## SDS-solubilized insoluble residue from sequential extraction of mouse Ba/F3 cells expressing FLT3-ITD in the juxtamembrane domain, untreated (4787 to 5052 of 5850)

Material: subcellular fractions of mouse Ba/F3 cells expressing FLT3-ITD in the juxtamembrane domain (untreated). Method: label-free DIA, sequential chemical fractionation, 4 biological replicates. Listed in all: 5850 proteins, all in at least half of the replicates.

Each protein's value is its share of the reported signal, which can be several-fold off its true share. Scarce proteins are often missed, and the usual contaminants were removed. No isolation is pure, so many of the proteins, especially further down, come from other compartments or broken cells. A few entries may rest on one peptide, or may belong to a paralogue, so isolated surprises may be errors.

| rank | gene name | description | amount (ppm) | seen in |
| --- | --- | --- | --- | --- |
| 4787 | Cep44 | Centrosomal protein of 44 kDa | 7.4 | 2/4 |
| 4788 | Scarb1 | Scavenger receptor class B member 1 | 7.4 | 3/4 |
| 4789 | Mrpl57 | Large ribosomal subunit protein mL63 | 7.4 | 4/4 |
| 4790 | Atxn7l3b | Ataxin-7-like protein 3B | 7.4 | 4/4 |
| 4791 | Zbtb38 |  | 7.4 | 3/4 |
| 4792 | Oard1 | ADP-ribose glycohydrolase OARD1 | 7.4 | 3/4 |
| 4793 | Arhgap5 | Rho GTPase-activating protein 5 | 7.4 | 3/4 |
| 4794 | Ogg1 | N-glycosylase/DNA lyase | 7.4 | 3/4 |
| 4795 | Arhgap19 | Rho GTPase-activating protein 19 | 7.4 | 4/4 |
| 4796 | Ptcd1 | Pentatricopeptide repeat-containing protein 1, mitochondrial | 7.4 | 3/4 |
| 4797 | Atp2c1 | Calcium-transporting ATPase type 2C member 1 | 7.3 | 4/4 |
| 4798 | Lrba | Lipopolysaccharide-responsive and beige-like anchor protein | 7.3 | 3/4 |
| 4799 | Ttc17 | Tetratricopeptide repeat protein 17 | 7.3 | 4/4 |
| 4800 | Ctc1 | CST complex subunit CTC1 | 7.3 | 2/4 |
| 4801 | Soat2 | Sterol O-acyltransferase 2 | 7.3 | 3/4 |
| 4802 | Rmnd1 | Required for meiotic nuclear division protein 1 homolog | 7.3 | 4/4 |
| 4803 | Il3ra | Interleukin-3 receptor subunit alpha | 7.3 | 3/4 |
| 4804 | Olfm4 | Olfactomedin-4 | 7.3 | 3/4 |
| 4805 | Nek9 | Serine/threonine-protein kinase Nek9 | 7.3 | 3/4 |
| 4806 | Zbtb16 |  | 7.3 | 4/4 |
| 4807 | Tbc1d20 | TBC1 domain family member 20 | 7.3 | 2/4 |
| 4808 | Chek1 | Serine/threonine-protein kinase Chk1 | 7.3 | 4/4 |
| 4809 | Ppp4r3b | Serine/threonine-protein phosphatase 4 regulatory subunit 3B | 7.3 | 3/4 |
| 4810 | Fam241a | Uncharacterized protein FAM241A | 7.3 | 3/4 |
| 4811 | Pigw | Glucosaminyl-phosphatidylinositol-acyltransferase PIGW | 7.3 | 3/4 |
| 4812 | Znf131 | Zinc finger protein 131 | 7.3 | 4/4 |
| 4813 | Apaf1 | Apoptotic protease-activating factor 1 | 7.3 | 3/4 |
| 4814 | Gne | Bifunctional UDP-N-acetylglucosamine 2-epimerase/N-acetylmannosamine kinase | 7.2 | 3/4 |
| 4815 | G2e3 | G2/M phase-specific E3 ubiquitin-protein ligase | 7.2 | 4/4 |
| 4816 | Tbc1d17 | TBC1 domain family member 17 | 7.2 | 3/4 |
| 4817 | Gigyf1 | GRB10-interacting GYF protein 1 | 7.2 | 4/4 |
| 4818 | Atpaf2 | ATP synthase mitochondrial F1 complex assembly factor 2 | 7.2 | 4/4 |
| 4819 | Mvp | Major vault protein | 7.2 | 3/4 |
| 4820 | Crls1 | Cardiolipin synthase (CMP-forming) | 7.2 | 4/4 |
| 4821 | Shprh | E3 ubiquitin-protein ligase SHPRH | 7.2 | 3/4 |
| 4822 | Dnajc30 | DnaJ homolog subfamily C member 30, mitochondrial | 7.2 | 3/4 |
| 4823 | Adgrd1 | Adhesion G-protein coupled receptor D1 | 7.2 | 2/4 |
| 4824 | Nras | GTPase NRas | 7.2 | 3/4 |
| 4825 | Zdhhc16 | Palmitoyltransferase ZDHHC16 | 7.2 | 4/4 |
| 4826 | Gpr107 | Protein GPR107 | 7.2 | 4/4 |
| 4827 | Zcchc7 | Zinc finger CCHC domain-containing protein 7 | 7.2 | 3/4 |
| 4828 | Iba57 | Iron-sulfur cluster assembly factor IBA57, mitochondrial | 7.2 | 3/4 |
| 4829 | Gnb4 | Guanine nucleotide-binding protein subunit beta-4 | 7.2 | 2/4 |
| 4830 | R3hdm4 | R3H domain-containing protein 4 | 7.2 | 3/4 |
| 4831 | Lmtk2 | Serine/threonine-protein kinase LMTK2 | 7.2 | 4/4 |
| 4832 | Taf1a | TATA box-binding protein-associated factor RNA polymerase I subunit A | 7.1 | 4/4 |
| 4833 | B3GNT2 | N-acetyllactosaminide beta-1,3-N-acetylglucosaminyltransferase 2 | 7.1 | 4/4 |
| 4834 | Tnfrsf26 | Tumor necrosis factor receptor superfamily member 26 | 7.1 | 3/4 |
| 4835 | Thap12 | 52 kDa repressor of the inhibitor of the protein kinase | 7.1 | 3/4 |
| 4836 | Traf2 | TNF receptor-associated factor 2 | 7.1 | 3/4 |
| 4837 | Rap2c | Ras-related protein Rap-2c | 7.1 | 4/4 |
| 4838 | Anapc10 | Anaphase-promoting complex subunit 10 | 7.1 | 3/4 |
| 4839 | Bub1 | Mitotic checkpoint serine/threonine-protein kinase BUB1 | 7.1 | 4/4 |
| 4840 | Ddx19a | ATP-dependent RNA helicase DDX19A | 7.1 | 3/4 |
| 4841 | Agfg2 | Arf-GAP domain and FG repeat-containing protein 2 | 7.1 | 4/4 |
| 4842 | Sdsl | Serine dehydratase-like | 7.1 | 2/4 |
| 4843 | Tmem87a | Transmembrane protein 87A | 7.1 | 2/4 |
| 4844 | Mkrn1 | E3 ubiquitin-protein ligase makorin-1 | 7.1 | 4/4 |
| 4845 | Rras2 | Ras-related protein R-Ras2 | 7.1 | 4/4 |
| 4846 | Orai1 | Calcium release-activated calcium channel protein 1 | 7.1 | 4/4 |
| 4847 | Atp11b | Phospholipid-transporting ATPase IF | 7.1 | 3/4 |
| 4848 | D2hgdh | D-2-hydroxyglutarate dehydrogenase, mitochondrial | 7.1 | 4/4 |
| 4849 | Neil3 | Endonuclease 8-like 3 | 7 | 4/4 |
| 4850 | Map1lc3b | Microtubule-associated protein 1 light chain 3 beta | 7 | 4/4 |
| 4851 | Miga1 | Mitoguardin 1 | 7 | 4/4 |
| 4852 | Psd4 | PH and SEC7 domain-containing protein 4 | 7 | 4/4 |
| 4853 | Srgap2 | SLIT-ROBO Rho GTPase-activating protein 2 | 7 | 3/4 |
| 4854 | Naa20 | N-alpha-acetyltransferase 20 | 7 | 4/4 |
| 4855 | Ncoa1 | Nuclear receptor coactivator 1 | 7 | 3/4 |
| 4856 | Ralgapa2 | Ral GTPase-activating protein subunit alpha-2 | 7 | 4/4 |
| 4857 | Phax | Phosphorylated adapter RNA export protein | 7 | 4/4 |
| 4858 | Slc12a9 | Solute carrier family 12 member 9 | 7 | 4/4 |
| 4859 | Flot1 | Flotillin-1 | 7 | 3/4 |
| 4860 | Alg11 | GDP-Man:Man(3)GlcNAc(2)-PP-Dol alpha-1,2-mannosyltransferase | 7 | 4/4 |
| 4861 | Rab17 | Ras-related protein Rab-17 | 7 | 4/4 |
| 4862 | Setd5 | Histone-lysine N-methyltransferase SETD5 | 7 | 4/4 |
| 4863 | Tmem147 | BOS complex subunit TMEM147 | 7 | 4/4 |
| 4864 | Rab29 | Ras-related protein Rab-7L1 | 6.9 | 3/4 |
| 4865 | Rad23a | UV excision repair protein RAD23 homolog A | 6.9 | 3/4 |
| 4866 | Nadk2 | NAD kinase 2, mitochondrial | 6.9 | 4/4 |
| 4867 | Brk1 | Protein BRICK1 | 6.9 | 3/4 |
| 4868 | Sumf1 | Formylglycine-generating enzyme | 6.9 | 4/4 |
| 4869 | F2r | Proteinase-activated receptor 1 | 6.9 | 3/4 |
| 4870 | Nin | Ninein | 6.9 | 3/4 |
| 4871 | Prdm15 | PR domain zinc finger protein 15 | 6.9 | 4/4 |
| 4872 | Pcbp4 | Poly(rC)-binding protein 4 | 6.8 | 4/4 |
| 4873 | Tia1 | Cytotoxic granule associated RNA binding protein TIA1 | 6.8 | 3/4 |
| 4874 | Thap4 | Peroxynitrite isomerase THAP4 | 6.8 | 4/4 |
| 4875 | Yrdc | Threonylcarbamoyl-AMP synthase | 6.8 | 3/4 |
| 4876 | Ahsa2 | Activator of 90 kDa heat shock protein ATPase homolog 2 | 6.8 | 4/4 |
| 4877 | Rnf219 |  | 6.8 | 3/4 |
| 4878 | Optn | Optineurin | 6.8 | 4/4 |
| 4879 | Inafm2 |  | 6.8 | 3/4 |
| 4880 | Atp9b | Probable phospholipid-transporting ATPase IIB | 6.8 | 3/4 |
| 4881 | Sh3bgrl3 | SH3 domain-binding glutamic acid-rich-like protein 3 | 6.8 | 3/4 |
| 4882 | Tor1a | Torsin-1A | 6.8 | 4/4 |
| 4883 | Fkrp | Ribitol 5-phosphate transferase FKRP | 6.8 | 3/4 |
| 4884 | Atp5pf | ATP synthase peripheral stalk subunit F6, mitochondrial | 6.8 | 2/4 |
| 4885 | Mtg2 |  | 6.8 | 4/4 |
| 4886 | Glipr1 | Glioma pathogenesis-related protein 1 | 6.8 | 4/4 |
| 4887 | Pkp4 | Plakophilin-4 | 6.8 | 3/4 |
| 4888 | Dscr3 |  | 6.8 | 4/4 |
| 4889 | Gpx1 | Glutathione peroxidase 1 | 6.8 | 3/4 |
| 4890 | Ttc33 | Tetratricopeptide repeat protein 33 | 6.8 | 4/4 |
| 4891 | Cstb | Cystatin-B | 6.8 | 4/4 |
| 4892 | Chid1 | Chitinase domain-containing protein 1 | 6.8 | 3/4 |
| 4893 | Pofut1 | GDP-fucose protein O-fucosyltransferase 1 | 6.7 | 3/4 |
| 4894 | Pard3 | Partitioning defective 3 homolog | 6.7 | 3/4 |
| 4895 | Cnnm3 | Metal transporter CNNM3 | 6.7 | 4/4 |
| 4896 | Galk2 | N-acetylgalactosamine kinase | 6.7 | 3/4 |
| 4897 | Prpsap2 | Phosphoribosyl pyrophosphate synthase-associated protein 2 | 6.7 | 2/4 |
| 4898 | Parp9 | Protein mono-ADP-ribosyltransferase PARP9 | 6.7 | 4/4 |
| 4899 | Trio | Triple functional domain protein | 6.7 | 2/4 |
| 4900 | Mlst8 | Target of rapamycin complex subunit LST8 | 6.7 | 3/4 |
| 4901 | H6pd | GDH/6PGL endoplasmic bifunctional protein | 6.7 | 3/4 |
| 4902 | Homer3 | Homer protein homolog 3 | 6.7 | 4/4 |
| 4903 | Adprhl2 |  | 6.7 | 3/4 |
| 4904 | Tlk1 | Serine/threonine-protein kinase tousled-like 1 | 6.7 | 3/4 |
| 4905 | Comp | Cartilage oligomeric matrix protein | 6.7 | 2/4 |
| 4906 | Pten | Phosphatidylinositol 3,4,5-trisphosphate 3-phosphatase and dual-specificity protein phosphatase PTEN | 6.7 | 2/4 |
| 4907 | Tex2 | Testis-expressed protein 2 | 6.7 | 3/4 |
| 4908 | Mysm1 | Deubiquitinase MYSM1 | 6.6 | 3/4 |
| 4909 | Mars2 | Methionine--tRNA ligase, mitochondrial | 6.6 | 3/4 |
| 4910 | Immp2l | Mitochondrial inner membrane protease subunit 2 | 6.6 | 3/4 |
| 4911 | Samd9l | Sterile alpha motif domain-containing protein 9-like | 6.6 | 2/4 |
| 4912 | Sh3glb2 | Endophilin-B2 | 6.6 | 3/4 |
| 4913 | Ranbp10 | Ran-binding protein 10 | 6.6 | 3/4 |
| 4914 | Slc4a7 | Sodium bicarbonate cotransporter 3 | 6.6 | 4/4 |
| 4915 | Hypk | Huntingtin-interacting protein K | 6.6 | 3/4 |
| 4916 | Atg9a | Autophagy-related protein 9A | 6.6 | 4/4 |
| 4917 | Ube2o | (E3-independent) E2 ubiquitin-conjugating enzyme UBE2O | 6.6 | 3/4 |
| 4918 | Cep41 | Centrosomal protein of 41 kDa | 6.5 | 4/4 |
| 4919 | Slc10a7 | Sodium/bile acid cotransporter 7 | 6.5 | 4/4 |
| 4920 | Appl1 | DCC-interacting protein 13-alpha | 6.5 | 3/4 |
| 4921 | Agl |  | 6.5 | 3/4 |
| 4922 | Rfk | Riboflavin kinase | 6.5 | 4/4 |
| 4923 | Cdk4 | Cyclin-dependent kinase 4 | 6.5 | 3/4 |
| 4924 | Synj1 | Synaptojanin-1 | 6.5 | 3/4 |
| 4925 | Suco | SUN domain-containing ossification factor | 6.5 | 2/4 |
| 4926 | Tha1 |  | 6.5 | 3/4 |
| 4927 | Cdk5 | Cyclin-dependent kinase 5 | 6.5 | 3/4 |
| 4928 | Itgal | Integrin alpha-L | 6.5 | 3/4 |
| 4929 | Sel1l3 | Protein sel-1 homolog 3 | 6.5 | 3/4 |
| 4930 | Ccdc174 | Coiled-coil domain-containing protein 174 | 6.5 | 4/4 |
| 4931 | Dhx40 | Probable ATP-dependent RNA helicase DHX40 | 6.5 | 3/4 |
| 4932 | Ppt1 | Palmitoyl-protein thioesterase 1 | 6.5 | 3/4 |
| 4933 | Plekhh2 | Pleckstrin homology domain-containing family H member 2 | 6.4 | 4/4 |
| 4934 | Abhd13 | Protein ABHD13 | 6.4 | 4/4 |
| 4935 | Celsr3 | Cadherin EGF LAG seven-pass G-type receptor 3 | 6.4 | 2/4 |
| 4936 | Parg | Poly(ADP-ribose) glycohydrolase | 6.4 | 4/4 |
| 4937 | Drosha | Ribonuclease 3 | 6.4 | 3/4 |
| 4938 | Stambpl1 | AMSH-like protease | 6.4 | 3/4 |
| 4939 | Tsen34 | tRNA-splicing endonuclease subunit Sen34 | 6.4 | 4/4 |
| 4940 | St7 | Suppressor of tumorigenicity 7 protein | 6.4 | 4/4 |
| 4941 | Wipi2 | WD repeat domain phosphoinositide-interacting protein 2 | 6.4 | 3/4 |
| 4942 | Ppm1a | Protein phosphatase 1A | 6.4 | 2/4 |
| 4943 | Pitpnm1 | Membrane-associated phosphatidylinositol transfer protein 1 | 6.4 | 4/4 |
| 4944 | Mpv17l2 | Mpv17-like protein 2 | 6.3 | 4/4 |
| 4945 | Fndc3b | Fibronectin type III domain-containing protein 3B | 6.3 | 4/4 |
| 4946 | Ahnak |  | 6.3 | 2/4 |
| 4947 | Atp5o |  | 6.3 | 3/4 |
| 4948 | Col1a1 | Collagen alpha-1(I) chain | 6.3 | 4/4 |
| 4949 | Asap1 | Arf-GAP with SH3 domain, ANK repeat and PH domain-containing protein 1 | 6.3 | 3/4 |
| 4950 | Trmt1l | tRNA (guanine(27)-N(2))-dimethyltransferase | 6.3 | 2/4 |
| 4951 | Spag9 | C-Jun-amino-terminal kinase-interacting protein 4 | 6.3 | 2/4 |
| 4952 | Faap20 | Fanconi anemia core complex-associated protein 20 | 6.3 | 3/4 |
| 4953 | Crtc3 | CREB-regulated transcription coactivator 3 | 6.3 | 4/4 |
| 4954 | Tmub2 | Transmembrane and ubiquitin-like domain-containing protein 2 | 6.3 | 3/4 |
| 4955 | Mier3 | Mesoderm induction early response protein 3 | 6.2 | 2/4 |
| 4956 | Mynn | Myoneurin | 6.2 | 4/4 |
| 4957 | Exoc6b | Exocyst complex component 6B | 6.2 | 3/4 |
| 4958 | Bin2 | Bridging integrator 2 | 6.2 | 3/4 |
| 4959 | Sep-08 |  | 6.2 | 3/4 |
| 4960 | Bicral | BRD4-interacting chromatin-remodeling complex-associated protein-like | 6.2 | 4/4 |
| 4961 | Gk5 | Glycerol kinase 5 | 6.2 | 3/4 |
| 4962 | Eea1 | Early endosome antigen 1 | 6.2 | 3/4 |
| 4963 | Rad54l | DNA repair and recombination protein RAD54-like | 6.2 | 4/4 |
| 4964 | Tln2 | Talin-2 | 6.2 | 3/4 |
| 4965 | Grk6 | G protein-coupled receptor kinase 6 | 6.2 | 4/4 |
| 4966 | Arid5a | AT-rich interactive domain-containing protein 5A | 6.2 | 4/4 |
| 4967 | Clcn5 | H(+)/Cl(-) exchange transporter 5 | 6.1 | 2/4 |
| 4968 | Rexo1 | RNA exonuclease 1 homolog | 6.1 | 3/4 |
| 4969 | Gstm5 | Glutathione S-transferase Mu 5 | 6.1 | 3/4 |
| 4970 | Lxn | Latexin | 6.1 | 3/4 |
| 4971 | Psmg1 | Proteasome assembly chaperone 1 | 6.1 | 3/4 |
| 4972 | Mus81 | Structure-specific endonuclease subunit MUS81 | 6.1 | 3/4 |
| 4973 | Cdpf1 | Cysteine-rich DPF motif domain-containing protein 1 | 6.1 | 2/4 |
| 4974 | Ttc5 | Tetratricopeptide repeat protein 5 | 6.1 | 2/4 |
| 4975 | Pnkd | Probable thioesterase PNKD | 6.1 | 3/4 |
| 4976 | Foxj3 | Forkhead box protein J3 | 6.1 | 4/4 |
| 4977 | Larp1b |  | 6.1 | 4/4 |
| 4978 | Nmral1 | NmrA-like family domain-containing protein 1 | 6.1 | 2/4 |
| 4979 | Card9 | Caspase recruitment domain-containing protein 9 | 6.1 | 4/4 |
| 4980 | Mkrn2 | E3 ubiquitin-protein ligase makorin-2 | 6.1 | 3/4 |
| 4981 | Tbc1d9b | TBC1 domain family member 9B | 6.1 | 2/4 |
| 4982 | Id1 | DNA-binding protein inhibitor ID-1 | 6.1 | 4/4 |
| 4983 | Tapbpl | Tapasin-related protein | 6 | 2/4 |
| 4984 | Ppp1r13l | RelA-associated inhibitor | 6 | 4/4 |
| 4985 | Mettl8 | tRNA N(3)-cytidine methyltransferase METTL8, mitochondrial | 6 | 2/4 |
| 4986 | Fnta | Protein farnesyltransferase/geranylgeranyltransferase type-1 subunit alpha | 6 | 3/4 |
| 4987 | Tbc1d2b | TBC1 domain family member 2B | 6 | 3/4 |
| 4988 | Spns2 | Sphingosine-1-phosphate transporter SPNS2 | 6 | 3/4 |
| 4989 | Lipa | Lysosomal acid lipase/cholesteryl ester hydrolase | 6 | 3/4 |
| 4990 | Golga1 | Golgin subfamily A member 1 | 6 | 2/4 |
| 4991 | Rft1 | Man(5)GlcNAc(2)-PP-dolichol translocation protein RFT1 | 6 | 4/4 |
| 4992 | Mtco1 | Cytochrome c oxidase subunit 1 | 6 | 4/4 |
| 4993 | Cyb561d2 | Transmembrane reductase CYB561D2 | 6 | 3/4 |
| 4994 | Diablo | Diablo IAP-binding mitochondrial protein | 6 | 3/4 |
| 4995 | Nckap5l | Nck-associated protein 5-like | 6 | 4/4 |
| 4996 | Znhit1 | Zinc finger HIT domain-containing protein 1 | 6 | 3/4 |
| 4997 | Smg7 | Nonsense-mediated mRNA decay factor SMG7 | 6 | 4/4 |
| 4998 | Usp24 | Ubiquitin carboxyl-terminal hydrolase 24 | 6 | 3/4 |
| 4999 | Tmppe |  | 6 | 4/4 |
| 5000 | Rab2b | Ras-related protein Rab-2B | 5.9 | 4/4 |
| 5001 | Mycn | N-myc proto-oncogene protein | 5.9 | 4/4 |
| 5002 | 1700017B05Rik |  | 5.9 | 4/4 |
| 5003 | Mppe1 | Metallophosphoesterase 1 | 5.9 | 4/4 |
| 5004 | Tenm1 | Teneurin-1 | 5.9 | 2/4 |
| 5005 | Lin52 | Protein lin-52 homolog | 5.9 | 4/4 |
| 5006 | Tubal3 | Tubulin alpha chain-like 3 | 5.9 | 2/4 |
| 5007 | Xpa | DNA repair protein complementing XP-A cells homolog | 5.9 | 3/4 |
| 5008 | Gemin7 | Gem-associated protein 7 | 5.9 | 3/4 |
| 5009 | Polr3e | DNA-directed RNA polymerase III subunit RPC5 | 5.9 | 3/4 |
| 5010 | Pxylp1 | 2-phosphoxylose phosphatase 1 | 5.9 | 4/4 |
| 5011 | Smn1 | Survival motor neuron protein | 5.9 | 2/4 |
| 5012 | Tfe3 | Transcription factor E3 | 5.9 | 4/4 |
| 5013 | Dnah2 | Dynein axonemal heavy chain 2 | 5.9 | 3/4 |
| 5014 | Ska1 | SKA complex subunit 1 | 5.8 | 3/4 |
| 5015 | Mipep | Mitochondrial intermediate peptidase | 5.8 | 4/4 |
| 5016 | Tex30 | Testis-expressed protein 30 | 5.8 | 3/4 |
| 5017 | Ddb2 | DNA damage-binding protein 2 | 5.8 | 2/4 |
| 5018 | Jarid2 | Protein Jumonji | 5.8 | 3/4 |
| 5019 | Dip2b | Disco-interacting protein 2 homolog B | 5.8 | 3/4 |
| 5020 | Stk3 | Serine/threonine-protein kinase 3 | 5.8 | 4/4 |
| 5021 | Fam204a | Protein FAM204A | 5.8 | 4/4 |
| 5022 | Pcyt2 | Ethanolamine-phosphate cytidylyltransferase | 5.8 | 2/4 |
| 5023 | Gtf3c6 | General transcription factor 3C polypeptide 6 | 5.8 | 4/4 |
| 5024 | Stk19 |  | 5.8 | 3/4 |
| 5025 | Pde6d | Retinal rod rhodopsin-sensitive cGMP 3',5'-cyclic phosphodiesterase subunit delta | 5.8 | 2/4 |
| 5026 | Chchd4 | Mitochondrial intermembrane space import and assembly protein 40 | 5.8 | 3/4 |
| 5027 | Ak1 | Adenylate kinase isoenzyme 1 | 5.8 | 3/4 |
| 5028 | Wls | Protein wntless homolog | 5.8 | 4/4 |
| 5029 | Txndc17 | Thioredoxin domain-containing protein 17 | 5.8 | 4/4 |
| 5030 | Triobp | TRIO and F-actin-binding protein | 5.8 | 4/4 |
| 5031 | Tomm40l | Mitochondrial import receptor subunit TOM40B | 5.8 | 3/4 |
| 5032 | Tceanc2 | Transcription elongation factor A N-terminal and central domain-containing protein 2 | 5.7 | 4/4 |
| 5033 | Acsl6 | Long-chain-fatty-acid--CoA ligase 6 | 5.7 | 2/4 |
| 5034 | Brwd3 | Bromodomain and WD repeat-containing protein 3 | 5.7 | 4/4 |
| 5035 | Arhgap18 | Rho GTPase-activating protein 18 | 5.7 | 3/4 |
| 5036 | Utrn |  | 5.7 | 3/4 |
| 5037 | Slc25a40 | Mitochondrial glutathione transporter SLC25A40 | 5.6 | 3/4 |
| 5038 | Tube1 | Tubulin epsilon chain | 5.6 | 3/4 |
| 5039 | Znf385a | Zinc finger protein 385A | 5.6 | 2/4 |
| 5040 | Plaur | Urokinase plasminogen activator surface receptor | 5.6 | 4/4 |
| 5041 | Lrrc8a | Volume-regulated anion channel subunit LRRC8A | 5.6 | 4/4 |
| 5042 | Usp15 | Ubiquitin carboxyl-terminal hydrolase 15 | 5.6 | 3/4 |
| 5043 | Coa7 | Cytochrome c oxidase assembly factor 7 | 5.6 | 3/4 |
| 5044 | Tmem70 | Transmembrane protein 70, mitochondrial | 5.6 | 4/4 |
| 5045 | Rab12 | Ras-related protein Rab-12 | 5.6 | 4/4 |
| 5046 | Pip4k2c | Phosphatidylinositol 5-phosphate 4-kinase type-2 gamma | 5.6 | 3/4 |
| 5047 | Acy1 | Aminoacylase-1 | 5.6 | 2/4 |
| 5048 | Papolg | Poly(A) polymerase gamma | 5.5 | 4/4 |
| 5049 | Fam117b | Protein FAM117B | 5.5 | 3/4 |
| 5050 | Mon1b | Vacuolar fusion protein MON1 homolog B | 5.5 | 3/4 |
| 5051 | Foxp4 | Forkhead box protein P4 | 5.5 | 4/4 |
| 5052 | Cers4 | Ceramide synthase 4 | 5.5 | 4/4 |